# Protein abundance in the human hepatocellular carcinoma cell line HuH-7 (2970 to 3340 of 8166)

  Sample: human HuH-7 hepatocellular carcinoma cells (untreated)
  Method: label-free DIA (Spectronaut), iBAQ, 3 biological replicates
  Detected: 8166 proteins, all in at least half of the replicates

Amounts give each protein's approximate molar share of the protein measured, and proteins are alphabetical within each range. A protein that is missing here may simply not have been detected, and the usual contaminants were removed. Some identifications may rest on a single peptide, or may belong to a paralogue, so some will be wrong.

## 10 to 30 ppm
Symbol	Accession	Protein
AAGAB	Q6PD74	Alpha- and gamma-adaptin-binding protein p34
AAK1	Q2M2I8	AP2-associated protein kinase 1
AATF	Q9NY61	Protein AATF
ABHD16A	O95870	Phosphatidylserine lipase ABHD16A
ABLIM1	O14639	Actin-binding LIM protein 1
ACBD5	Q5T8D3	Acyl-CoA-binding domain-containing protein 5
ACTR10	Q9NZ32	Actin-related protein 10
ACYP1	P07311	Acylphosphatase-1
ACYP2	P14621	Acylphosphatase-2
ADAM9	Q13443	Disintegrin and metalloproteinase domain-containing protein 9
ADK	P55263	Adenosine kinase
AK5	Q9Y6K8	Adenylate kinase isoenzyme 5
AKT1S1	Q96B36	Proline-rich AKT1 substrate 1
AMFR	Q9UKV5	E3 ubiquitin-protein ligase AMFR
AP3S2	P59780	AP-3 complex subunit sigma-2
APP	P05067	Amyloid-beta precursor protein
APPL1	Q9UKG1	DCC-interacting protein 13-alpha
ARMCX3	Q9UH62	Armadillo repeat-containing X-linked protein 3
AS3MT	Q9HBK9	Arsenite methyltransferase
ASGR2	P07307	Asialoglycoprotein receptor 2
ASH2L	Q9UBL3	Set1/Ash2 histone methyltransferase complex subunit ASH2
ATE1	O95260	Arginyl-tRNA--protein transferase 1
ATG4B	Q9Y4P1	Cysteine protease ATG4B
ATP11B	Q9Y2G3	Phospholipid-transporting ATPase IF
ATP6V0A1	Q93050	V-type proton ATPase 116 kDa subunit a 1
ATPAF1	Q5TC12	ATP synthase mitochondrial F1 complex assembly factor 1
ATXN7L3B	Q96GX2	Ataxin-7-like protein 3B
AUH	Q13825	Methylglutaconyl-CoA hydratase, mitochondrial
AURKA	O14965	Aurora kinase A
B3GAT3	O94766	Galactosylgalactosylxylosylprotein 3-beta-glucuronosyltransferase 3
BAZ1B	Q9UIG0	Tyrosine-protein kinase BAZ1B
BCAR1	P56945	Breast cancer anti-estrogen resistance protein 1
BET1	O15155	BET1 homolog
BET1L	Q9NYM9	BET1-like protein
C1orf198	Q9H425	Uncharacterized protein C1orf198
C1orf52	Q8N6N3	UPF0690 protein C1orf52
C2orf49	Q9BVC5	Ashwin
C3	P01024	Complement C3
C8orf33	Q9H7E9	UPF0488 protein C8orf33
CA12	O43570	Carbonic anhydrase 12
CASP6	P55212	Caspase-6
CBR4	Q8N4T8	3-oxoacyl-[acyl-carrier-protein] reductase
CBX8	Q9HC52	Chromobox protein homolog 8
CCDC22	O60826	Coiled-coil domain-containing protein 22
CCDC51	Q96ER9	Mitochondrial potassium channel
CCDC97	Q96F63	Coiled-coil domain-containing protein 97
CCNK	O75909	Cyclin-K
CDC123	O75794	Translation initiation factor eIF2 assembly protein
CDC16	Q13042	Cell division cycle protein 16 homolog
CDC42EP4	Q9H3Q1	Cdc42 effector protein 4
CDC42SE2	Q9NRR3	CDC42 small effector protein 2
CDCA8	Q53HL2	Borealin
CDK9	P50750	Cyclin-dependent kinase 9
CENPV	Q7Z7K6	Centromere protein V
CEP43	O95684	Centrosomal protein 43
CHCHD6	Q9BRQ6	MICOS complex subunit MIC25
CHMP7	Q8WUX9	Charged multivesicular body protein 7
CIP2A	Q8TCG1	Protein CIP2A
CLASP1	Q7Z460	CLIP-associating protein 1
CLCC1	Q96S66	Chloride channel CLIC-like protein 1
CLIP1	P30622	CAP-Gly domain-containing linker protein 1
CLIP2	Q9UDT6	CAP-Gly domain-containing linker protein 2
CMTM6	Q9NX76	CKLF-like MARVEL transmembrane domain-containing protein 6
CNIH4	Q9P003	Protein cornichon homolog 4
COIL	P38432	Coilin
COL14A1	Q05707	Collagen alpha-1(XIV) chain
COX7A2L	O14548	Cytochrome c oxidase subunit 7A2-like, mitochondrial
COX7C	P15954	Cytochrome c oxidase subunit 7C, mitochondrial
CPM	P14384	Carboxypeptidase M
CPSF2	Q9P2I0	Cleavage and polyadenylation specificity factor subunit 2
CRAT	P43155	Carnitine O-acetyltransferase
CRIPT	Q9P021	Cysteine-rich PDZ-binding protein
CWC22	Q9HCG8	Pre-mRNA-splicing factor CWC22 homolog
CWF19L1	Q69YN2	CWF19-like protein 1
CYP20A1	Q6UW02	Cytochrome P450 20A1
CYRIA	Q9H0Q0	CYFIP-related Rac1 interactor A
DCAF13	Q9NV06	DDB1- and CUL4-associated factor 13
DCK	P27707	Deoxycytidine kinase
DCP1A	Q9NPI6	mRNA-decapping enzyme 1A
DDX50	Q9BQ39	ATP-dependent RNA helicase DDX50
DDX52	Q9Y2R4	Probable ATP-dependent RNA helicase DDX52
DESI1	Q6ICB0	Desumoylating isopeptidase 1
DHODH	Q02127	Dihydroorotate dehydrogenase (quinone), mitochondrial
DHRS1	Q96LJ7	Dehydrogenase/reductase SDR family member 1
DHX37	Q8IY37	Probable ATP-dependent RNA helicase DHX37
DHX38	Q92620	Pre-mRNA-splicing factor ATP-dependent RNA helicase PRP16
DMAP1	Q9NPF5	DNA methyltransferase 1-associated protein 1
DNAJB4	Q9UDY4	DnaJ homolog subfamily B member 4
DNAJC13	O75165	DnaJ homolog subfamily C member 13
DNAJC21	Q5F1R6	DnaJ homolog subfamily C member 21
DOCK7	Q96N67	Dedicator of cytokinesis protein 7
DUSP12	Q9UNI6	Dual specificity protein phosphatase 12
EMC8	O43402	ER membrane protein complex subunit 8
ENDOG	Q14249	Endonuclease G, mitochondrial
ERGIC3	Q9Y282	Endoplasmic reticulum-Golgi intermediate compartment protein 3
ERI1	Q8IV48	3'-5' exoribonuclease 1
ESF1	Q9H501	ESF1 homolog
ESYT2	A0FGR8	Extended synaptotagmin-2
EXOSC9	Q06265	Exosome complex component RRP45
FADS1	O60427	Acyl-CoA (8-3)-desaturase
FAM169A	Q9Y6X4	Soluble lamin-associated protein of 75 kDa
FBLN1	P23142	Fibulin-1
FBXO22	Q8NEZ5	F-box only protein 22
FKBP7	Q9Y680	Peptidyl-prolyl cis-trans isomerase FKBP7
FLVCR1	Q9Y5Y0	Choline/ethanolamine transporter FLVCR1
FMC1	Q96HJ9	Protein FMC1 homolog
FNTA	P49354	Protein farnesyltransferase/geranylgeranyltransferase type-1 subunit alpha
GABPA	Q06546	GA-binding protein alpha chain
GAK	O14976	Cyclin-G-associated kinase
GATC	O43716	Glutamyl-tRNA(Gln) amidotransferase subunit C, mitochondrial
GBE1	Q04446	1,4-alpha-glucan-branching enzyme
GBF1	Q92538	Golgi-specific brefeldin A-resistance guanine nucleotide exchange factor 1
GCLC	P48506	Glutamate--cysteine ligase catalytic subunit
GDA	Q9Y2T3	Guanine deaminase
GEMIN5	Q8TEQ6	Gem-associated protein 5
GGT1	P19440	Glutathione hydrolase 1 proenzyme
GLIPR2	Q9H4G4	Golgi-associated plant pathogenesis-related protein 1
GLYR1	Q49A26	Cytokine-like nuclear factor N-PAC
GNL2	Q13823	Nucleolar GTP-binding protein 2
GOLGA4	Q13439	Golgin subfamily A member 4
GOLGA5	Q8TBA6	Golgin subfamily A member 5
GOLIM4	O00461	Golgi integral membrane protein 4
GPR108	Q9NPR9	Protein GPR108
GPRC5C	Q9NQ84	G-protein coupled receptor family C group 5 member C
GTF2A1	P52655	Transcription initiation factor IIA subunit 1
GYS1	P13807	Glycogen [starch] synthase, muscle
HAX1	O00165	HCLS1-associated protein X-1
HDDC2	Q7Z4H3	5'-deoxynucleotidase HDDC2
HEATR3	Q7Z4Q2	HEAT repeat-containing protein 3
HIF1AN	Q9NWT6	Hypoxia-inducible factor 1-alpha inhibitor
HK1	P19367	Hexokinase-1
HMG20A	Q9NP66	High mobility group protein 20A
HNF1A	P20823	Hepatocyte nuclear factor 1-alpha
HS1BP3	Q53T59	HCLS1-binding protein 3
HSDL1	Q3SXM5	Inactive hydroxysteroid dehydrogenase-like protein 1
IAH1	Q2TAA2	Isoamyl acetate-hydrolyzing esterase 1 homolog
IGF2R	P11717	Cation-independent mannose-6-phosphate receptor
INF2	Q27J81	Inverted formin-2
INIP	Q9NRY2	SOSS complex subunit C
ISCA1	Q9BUE6	Iron-sulfur cluster assembly 1 homolog, mitochondrial
ISY1	Q9ULR0	Pre-mRNA-splicing factor ISY1 homolog
ISYNA1	Q9NPH2	Inositol-3-phosphate synthase 1
ITGA5	P08648	Integrin alpha-5
JUP	P14923	Junction plakoglobin
KIF22	Q14807	Kinesin-like protein KIF22
KIF4A	O95239	Chromosome-associated kinesin KIF4A
KIN	O60870	DNA/RNA-binding protein KIN17
KYAT3	Q6YP21	Kynurenine--oxoglutarate transaminase 3
LAMTOR2	Q9Y2Q5	Ragulator complex protein LAMTOR2
LAMTOR3	Q9UHA4	Ragulator complex protein LAMTOR3
LAS1L	Q9Y4W2	Ribosomal biogenesis protein LAS1L
LEMD2	Q8NC56	LEM domain-containing protein 2
LEMD3	Q9Y2U8	Inner nuclear membrane protein Man1
LMF2	Q9BU23	Lipase maturation factor 2
LRWD1	Q9UFC0	Leucine-rich repeat and WD repeat-containing protein 1
LSG1	Q9H089	Large subunit GTPase 1 homolog
LTV1	Q96GA3	Protein LTV1 homolog
LUZP1	Q86V48	Leucine zipper protein 1
LZTFL1	Q9NQ48	Leucine zipper transcription factor-like protein 1
M6PR	P20645	Cation-dependent mannose-6-phosphate receptor
MAGOH	P61326	Protein mago nashi homolog
MAK16	Q9BXY0	Protein MAK16 homolog
MAOA	P21397	Amine oxidase [flavin-containing] A
MCMBP	Q9BTE3	Mini-chromosome maintenance complex-binding protein
MED20	Q9H944	Mediator of RNA polymerase II transcription subunit 20
MEMO1	Q9Y316	Protein MEMO1
METAP1	P53582	Methionine aminopeptidase 1
METTL5	Q9NRN9	rRNA N(6)-adenosine-methyltransferase METTL5
MICOS10	Q5TGZ0	MICOS complex subunit MIC10
MID1IP1	Q9NPA3	Mid1-interacting protein 1
MIEN1	Q9BRT3	Migration and invasion enhancer 1
MMGT1	Q8N4V1	ER membrane protein complex subunit 5
MMUT	P22033	Methylmalonyl-CoA mutase, mitochondrial
MOSPD2	Q8NHP6	Motile sperm domain-containing protein 2
MPG	P29372	DNA-3-methyladenine glycosylase
MPI	P34949	Mannose-6-phosphate isomerase
MPZL2	O60487	Myelin protein zero-like protein 2
MRGBP	Q9NV56	MRG/MORF4L-binding protein
MRPL2	Q5T653	Large ribosomal subunit protein uL2m
MRPL3	P09001	Large ribosomal subunit protein uL3m
MRPL33	O75394	Large ribosomal subunit protein bL33m
MRPS14	O60783	Small ribosomal subunit protein uS14m
MT-ND4	P03905	NADH-ubiquinone oxidoreductase chain 4
MTA3	Q9BTC8	Metastasis-associated protein MTA3
MTCH1	Q9NZJ7	Mitochondrial carrier homolog 1
MTHFS	P49914	5-formyltetrahydrofolate cyclo-ligase
MTIF2	P46199	Translation initiation factor IF-2, mitochondrial
MTX1	Q13505	Metaxin-1
MYD88	Q99836	Myeloid differentiation primary response protein MyD88
MYH14	Q7Z406	Myosin-14
NAA11	Q9BSU3	N-alpha-acetyltransferase 11
NACC1	Q96RE7	Nucleus accumbens-associated protein 1
NCAPG	Q9BPX3	Condensin complex subunit 3
NCBP3	Q53F19	Nuclear cap-binding protein subunit 3
NDC1	Q9BTX1	Nucleoporin NDC1
NDRG2	Q9UN36	Protein NDRG2
NDUFA3	O95167	NADH dehydrogenase [ubiquinone] 1 alpha subcomplex subunit 3
NDUFB2	O95178	NADH dehydrogenase [ubiquinone] 1 beta subcomplex subunit 2, mitochondrial
NEK7	Q8TDX7	Serine/threonine-protein kinase Nek7
NHERF2	Q15599	Na(+)/H(+) exchange regulatory cofactor NHE-RF2
NLE1	Q9NVX2	Notchless protein homolog 1
NOL9	Q5SY16	Polynucleotide 5'-hydroxyl-kinase NOL9
NOP14	P78316	Nucleolar protein 14
NOP9	Q86U38	Nucleolar protein 9
NSUN5	Q96P11	28S rRNA (cytosine-C(5))-methyltransferase
NUBP2	Q9Y5Y2	Cytosolic Fe-S cluster assembly factor NUBP2
NUMB	P49757	Protein numb homolog
NUP210	Q8TEM1	Nuclear pore membrane glycoprotein 210
OCLN	Q16625	Occludin
OSBPL8	Q9BZF1	Oxysterol-binding protein-related protein 8
OSBPL9	Q96SU4	Oxysterol-binding protein-related protein 9
OSGEP	Q9NPF4	tRNA N6-adenosine threonylcarbamoyltransferase
P3H2	Q8IVL5	Prolyl 3-hydroxylase 2
PDS5A	Q29RF7	Sister chromatid cohesion protein PDS5 homolog A
PDS5B	Q9NTI5	Sister chromatid cohesion protein PDS5 homolog B
PDXP	Q96GD0	Chronophin
PDZD11	Q5EBL8	PDZ domain-containing protein 11
PHF6	Q8IWS0	PHD finger protein 6
PI4K2A	Q9BTU6	Phosphatidylinositol 4-kinase type 2-alpha
PIGS	Q96S52	GPI-anchor transamidase component PIGS
PIGT	Q969N2	GPI-anchor transamidase component PIGT
PIP4K2A	P48426	Phosphatidylinositol 5-phosphate 4-kinase type-2 alpha
PITHD1	Q9GZP4	PITH domain-containing protein 1
PKN2	Q16513	Serine/threonine-protein kinase N2
PKP4	Q99569	Plakophilin-4
PLCG1	P19174	1-phosphatidylinositol 4,5-bisphosphate phosphodiesterase gamma-1
PLS1	Q14651	Plastin-1
PM20D2	Q8IYS1	Xaa-Arg dipeptidase
POLR1E	Q9GZS1	DNA-directed RNA polymerase I subunit RPA49
POLR1G	O15446	DNA-directed RNA polymerase I subunit RPA34
POLR2D	O15514	DNA-directed RNA polymerase II subunit RPB4
POLR2J	P52435	DNA-directed RNA polymerase II subunit RPB11-a
POP7	O75817	Ribonuclease P protein subunit p20
POU2F1	P14859	POU domain, class 2, transcription factor 1
PPAN	Q9NQ55	Suppressor of SWI4 1 homolog
PPIE	Q9UNP9	Peptidyl-prolyl cis-trans isomerase E
PPP6R2	O75170	Serine/threonine-protein phosphatase 6 regulatory subunit 2
PPWD1	Q96BP3	Peptidylprolyl isomerase domain and WD repeat-containing protein 1
PRC1	O43663	Protein regulator of cytokinesis 1
PRKCI	P41743	Protein kinase C iota type
PRPF38A	Q8NAV1	Pre-mRNA-splicing factor 38A
PRR15	Q8IV56	Proline-rich protein 15
PTER	Q96BW5	N-acetyltaurine hydrolase
PTGIS	Q16647	Prostacyclin synthase
PTPN23	Q9H3S7	Tyrosine-protein phosphatase non-receptor type 23
PUS1	Q9Y606	Pseudouridylate synthase 1 homolog
QRICH1	Q2TAL8	Transcriptional regulator QRICH1
QTRT2	Q9H974	Queuine tRNA-ribosyltransferase accessory subunit 2
RAB11FIP1	Q6WKZ4	Rab11 family-interacting protein 1
RAB23	Q9ULC3	Ras-related protein Rab-23
RAB27A	P51159	Ras-related protein Rab-27A
RAB35	Q15286	Ras-related protein Rab-35
RAB3B	P20337	Ras-related protein Rab-3B
RABL3	Q5HYI8	Rab-like protein 3
RACGAP1	Q9H0H5	Rac GTPase-activating protein 1
RAD18	Q9NS91	E3 ubiquitin-protein ligase RAD18
RAI14	Q9P0K7	Ankycorbin
RAP2B	P61225	Ras-related protein Rap-2b
RBBP5	Q15291	Retinoblastoma-binding protein 5
RBFOX2	O43251	RNA binding protein fox-1 homolog 2
RBM38	Q9H0Z9	RNA-binding protein 38
RBP2	P50120	Retinol-binding protein 2
RCC1L	Q96I51	RCC1-like G exchanging factor-like protein
RETREG3	Q86VR2	Reticulophagy regulator 3
REXO4	Q9GZR2	RNA exonuclease 4
RHOB	P62745	Rho-related GTP-binding protein RhoB
RHOG	P84095	Rho-related GTP-binding protein RhoG
RNF126	Q9BV68	E3 ubiquitin-protein ligase RNF126
RNF20	Q5VTR2	E3 ubiquitin-protein ligase BRE1A
RNF5	Q99942	E3 ubiquitin-protein ligase RNF5
RNGTT	O60942	mRNA-capping enzyme
ROCK1	Q13464	Rho-associated protein kinase 1
RPIA	P49247	Ribose-5-phosphate isomerase
RPL22L1	Q6P5R6	Ribosomal protein eL22-like
RPUSD3	Q6P087	Mitochondrial mRNA pseudouridine synthase RPUSD3
RRP1	P56182	Ribosomal RNA processing protein 1 homolog A
RTKN	Q9BST9	Rhotekin
RWDD4	Q6NW29	RWD domain-containing protein 4
S100A9	P06702	Protein S100-A9
SCAF8	Q9UPN6	SR-related and CTD-associated factor 8
SEC14L1	Q92503	SEC14-like protein 1
SEL1L	Q9UBV2	Protein sel-1 homolog 1
SELENOM	Q8WWX9	Selenoprotein M
SENP3	Q9H4L4	Sentrin-specific protease 3
SEPHS2	Q99611	Selenide, water dikinase 2
SERPINF1	P36955	Pigment epithelium-derived factor
SETD7	Q8WTS6	Histone-lysine N-methyltransferase SETD7
SGPL1	O95470	Sphingosine-1-phosphate lyase 1
SH2D4A	Q9H788	SH2 domain-containing protein 4A
SIN3A	Q96ST3	Paired amphipathic helix protein Sin3a
SKP2	Q13309	S-phase kinase-associated protein 2
SLAIN2	Q9P270	SLAIN motif-containing protein 2
SLBP	Q14493	Histone RNA hairpin-binding protein
SLC12A4	Q9UP95	Solute carrier family 12 member 4
SLC25A15	Q9Y619	Mitochondrial ornithine transporter 1
SLC38A2	Q96QD8	Sodium-coupled neutral amino acid symporter 2
SMARCD1	Q96GM5	SWI/SNF-related matrix-associated actin-dependent regulator of chromatin subfamily D member 1
SMG9	Q9H0W8	Nonsense-mediated mRNA decay factor SMG9
SNX15	Q9NRS6	Sorting nexin-15
SNX17	Q15036	Sorting nexin-17
SOAT1	P35610	Sterol O-acyltransferase 1
SPATA20	Q8TB22	Spermatogenesis-associated protein 20
SPINK1	P00995	Serine protease inhibitor Kazal-type 1
SPOUT1	Q5T280	28S rRNA (uridine-N(3))-methyltransferase
SPPL2C	Q8IUH8	Signal peptide peptidase-like 2C
SPRYD4	Q8WW59	SPRY domain-containing protein 4
SRPK2	P78362	SRSF protein kinase 2
STAM	Q92783	Signal transducing adapter molecule 1
STK26	Q9P289	Serine/threonine-protein kinase 26
STK4	Q13043	Serine/threonine-protein kinase 4
STRN4	Q9NRL3	Striatin-4
STX8	Q9UNK0	Syntaxin-8
STXBP3	O00186	Syntaxin-binding protein 3
SURF2	Q15527	Surfeit locus protein 2
SWAP70	Q9UH65	Switch-associated protein 70
SYF2	O95926	Pre-mRNA-splicing factor SYF2
SYMPK	Q92797	Symplekin
TACO1	Q9BSH4	Translational activator of cytochrome c oxidase 1
TARS2	Q9BW92	Threonine--tRNA ligase, mitochondrial
TBC1D13	Q9NVG8	TBC1 domain family member 13
TBC1D17	Q9HA65	TBC1 domain family member 17
TBCC	Q15814	Tubulin-specific chaperone C
TBL1XR1	Q9BZK7	F-box-like/WD repeat-containing protein TBL1XR1
TBL3	Q12788	Transducin beta-like protein 3
TBRG4	Q969Z0	FAST kinase domain-containing protein 4
TCEA2	Q15560	Transcription elongation factor A protein 2
TEX264	Q9Y6I9	Testis-expressed protein 264
TEX36	Q5VZQ5	Testis-expressed protein 36
TFB1M	Q8WVM0	Dimethyladenosine transferase 1, mitochondrial
TFCP2	Q12800	Alpha-globin transcription factor CP2
TIMM17B	O60830	Mitochondrial import inner membrane translocase subunit Tim17-B
TLE1	Q04724	Transducin-like enhancer protein 1
TMA16	Q96EY4	Translation machinery-associated protein 16
TMEM106B	Q9NUM4	Transmembrane protein 106B
TMEM165	Q9HC07	Putative divalent cation/proton antiporter TMEM165
TMEM167A	Q8TBQ9	Protein kish-A
TMEM50A	O95807	Transmembrane protein 50A
TMEM70	Q9BUB7	Transmembrane protein 70, mitochondrial
TNS3	Q68CZ2	Tensin-3
TPMT	P51580	Thiopurine S-methyltransferase
TRAM1	Q15629	Translocating chain-associated membrane protein 1
TRMT1	Q9NXH9	tRNA (guanine(26)-N(2))-dimethyltransferase
TRMT61A	Q96FX7	tRNA (adenine(58)-N(1))-methyltransferase catalytic subunit TRMT61A
TRUB1	Q8WWH5	Pseudouridylate synthase TRUB1
TSPAN31	Q12999	Tetraspanin-31
TTC38	Q5R3I4	Tetratricopeptide repeat protein 38
TUBA4A	P68366	Tubulin alpha-4A chain
TUBGCP2	Q9BSJ2	Gamma-tubulin complex component 2
UBE4B	O95155	Ubiquitin conjugation factor E4 B
UBL7	Q96S82	Ubiquitin-like protein 7
UBQLN4	Q9NRR5	Ubiquilin-4
UBR4	Q5T4S7	E3 ubiquitin-protein ligase UBR4
UHRF1	Q96T88	E3 ubiquitin-protein ligase UHRF1
UNC119B	A6NIH7	Protein unc-119 homolog B
UPF3B	Q9BZI7	Regulator of nonsense transcripts 3B
USP15	Q9Y4E8	Ubiquitin carboxyl-terminal hydrolase 15
UTP15	Q8TED0	U3 small nucleolar RNA-associated protein 15 homolog
UXS1	Q8NBZ7	UDP-glucuronic acid decarboxylase 1
VPS26B	Q4G0F5	Vacuolar protein sorting-associated protein 26B
WDR70	Q9NW82	WD repeat-containing protein 70
WDR74	Q6RFH5	WD repeat-containing protein 74
XPO7	Q9UIA9	Exportin-7
XPOT	O43592	Exportin-T
XRCC4	Q13426	DNA repair protein XRCC4
YLPM1	P49750	YLP motif-containing protein 1
YTHDC1	Q96MU7	YTH domain-containing protein 1
ZBTB10	Q96DT7	Zinc finger and BTB domain-containing protein 10
ZC3HC1	Q86WB0	Zinc finger C3HC-type protein 1
ZCCHC8	Q6NZY4	Zinc finger CCHC domain-containing protein 8
ZDHHC5	Q9C0B5	Palmitoyltransferase ZDHHC5
ZNF638	Q14966	Zinc finger protein 638